**SLX9 ribosome biosis factor (SLX9), Sus scrofa**

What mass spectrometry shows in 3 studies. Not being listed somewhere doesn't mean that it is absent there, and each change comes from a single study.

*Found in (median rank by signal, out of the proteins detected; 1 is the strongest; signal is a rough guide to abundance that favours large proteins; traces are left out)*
- cerebral cortex; no. 2700 of 4600 (1 study)
- pancreatic ductal organoids; no. 3800 of 8300 (1 study)
- pancreas; no. 4100 of 6900 (1 study)